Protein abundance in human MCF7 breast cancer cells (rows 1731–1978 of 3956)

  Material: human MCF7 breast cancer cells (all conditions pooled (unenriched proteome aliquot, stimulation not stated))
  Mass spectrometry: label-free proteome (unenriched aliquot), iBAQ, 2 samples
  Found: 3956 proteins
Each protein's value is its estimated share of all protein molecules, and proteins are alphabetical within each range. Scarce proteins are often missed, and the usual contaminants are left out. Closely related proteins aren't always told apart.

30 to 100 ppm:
  AACS
  AAGAB
  AAMDC
  ABI1
  ACO1
  ACOT9
  ACP2
  ACSF2
  ACSF3
  ADPGK
  ADPRS
  ADSL
  AFG3L2
  AHCYL1
  ALAD
  ALDH5A1
  ANXA9
  ARL2
  ARPP19
  ATG4B
  ATP6AP2
  ATP6V1H
  ATPAF2
  ATXN2L
  ATXN7L3
  BAG5
  BCAT2
  BCKDHA
  BOLA1
  C5orf22
  C8orf33
  CA12
  CARS1
  CASP6
  CAV1
  CDC73
  CDV3
  CFAP20
  CHMP1B
  CHMP2B
  CLN6
  CLUH
  CMTR1
  CNOT1
  CNOT3
  COMMD2
  COPG2
  CPOX
  CREB1/CREM
  CRYZ
  CTNNB1
  CTPS2
  DCTN1
  DCUN1D5
  DNAJC7
  DNASE2
  DPP7
  DR1
  DYNC1LI1
  EEA1
  EIF4E2
  ELAPOR1
  ELOVL7
  ELP2
  EMC10
  ESYT2
  FAF1
  FKBP5
  FKBP8
  FLYWCH2
  FTSJ3
  FXR1
  GADD45GIP1
  GCDH
  GCLC
  GINS3
  GLA
  GLG1
  GMDS
  GOLGA5
  GOLPH3L
  GPR107
  GSDMD
  GTF3C5
  GTPBP4
  GUK1
  HDHD2
  HDHD3
  HEATR6
  HEBP1
  HEXIM1
  HINT3
  HMBS
  HNRNPUL2
  HSPA14
  HSPA2
  IDH3G
  IFT25
  INF2
  IPO9
  ITGA2
  ITGB6
  KGD4
  L1RE1
  LRRC41
  LSS
  LUC7L
  MAVS
  METAP2
  MMS19
  MORF4L1
  MPC2
  MPG
  MRGBP
  MRPL1
  MRPL14
  MRPL27
  MRPL3
  MRPL43
  MRPL50
  MRPL53
  MRPS16
  MTCH1
  MTHFD2
  MTHFS
  MTX2
  MVD
  MVP
  MYH10
  MZT2A/MZT2B
  NDUFB5
  NEBL
  NELFA
  NELFCD
  NHLRC2
  NMRAL1
  OARD1
  OCIAD1
  OGA
  OSBP
  OXA1L
  OXCT1
  PDCD4
  PDLIM7
  PGAM5
  PGM1
  PIGS
  PITPNA
  PITPNB
  PLEKHF2
  PLOD3
  PLS1
  PLS3
  PODXL
  POLD2
  POLR2E
  PPL
  PPP1R2/PPP1R2B
  PPP2R5C
  PPP2R5E
  PPP3CA
  PPP6R3
  PRKAA1
  PRPF38B
  PRUNE1
  PSME3IP1
  PSPH
  PTCD3
  PTDSS1
  PTP4A2/PTP4A1
  PTPN6
  PURB
  PUS1
  PUS7
  PYCR1
  RAP2B/RAP2A
  RBBP9
  RBM7
  RBMS2
  RCN1
  RHOG
  RNASET2
  RPP30
  RSU1
  SACM1L
  SCAMP2
  SCARB1
  SCFD1
  SCO1
  SDHC
  SEC24A
  SELENOF
  SFXN3
  SH3GL1
  SIN3A
  SLC27A2
  SLC7A5
  SMARCC2
  SMC1A
  SMC4
  SNAPIN
  SNX27
  SPTLC1
  SREK1
  SSH3
  STAM2
  STAT3
  STK24
  STK38
  STX12
  STX6
  SULT1A1
  TANC2
  TBL2
  TDRKH
  THUMPD3
  TICAM2/TMED7
  TIMM10
  TK1
  TLE3
  TMA7
  TMEM165
  TMEM41A
  TOLLIP
  TOMM34
  TOMM7
  TOP1
  TOR1AIP1
  TP53I11
  TPR
  TRA2B
  TRAPPC5
  TRIM16
  TRIR
  UAP1L1
  UBA6
  UBE2L6
  UBE2R2
  UBE4A
  UBFD1
  UBQLN4
  USP39
  VAV2
  VIPAS39
  VMA12
  VRK1
  XPO5
  XPOT